Polar metabolites in wild-type mouse hippocampus (HILIC LC-MS, negative ion mode)

This profile covers the hippocampus of 3-month-old male wild-type mice, used as controls for Fmr1 knockout animals in work on the metabolic basis of Fragile X syndrome. Methanol extracts of powdered tissue were analysed by targeted HILIC LC-MS in negative ion mode, which captures organic acids, sugar phosphates and nucleotides.

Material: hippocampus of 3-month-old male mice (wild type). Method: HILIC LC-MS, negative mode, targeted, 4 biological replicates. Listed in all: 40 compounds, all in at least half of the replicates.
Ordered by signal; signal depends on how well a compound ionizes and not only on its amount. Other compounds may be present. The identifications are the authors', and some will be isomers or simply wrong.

N-Acetylaspartic acid; AMP; Lactic acid; Glutamic acid; Citric acid; Isocitric acid; Malic acid; ADP; Galactose; UMP; 3-Phosphoglyceric acid; ATP; Glucosamine 6-phosphate; Succinic acid; Methylmalonic acid; Fumaric acid; UDP; Guanosine; Glycerol 3-phosphate; Uridine; NADH; Gluconic acid; Phosphoenolpyruvic acid; CMP.
Itaconic acid; Uracil; Adenosine; Pyruvic acid; cAMP; Uric acid; Azelaic acid; CDP; UTP; Orotic acid; Glycerol; Xylose; Xanthosine; Phosphocreatine; CTP; Sedoheptulose.

N-acetylaspartate dominates, with AMP, lactate and glutamate next and the TCA cycle acids citrate, isocitrate, malate, succinate and fumarate all detected.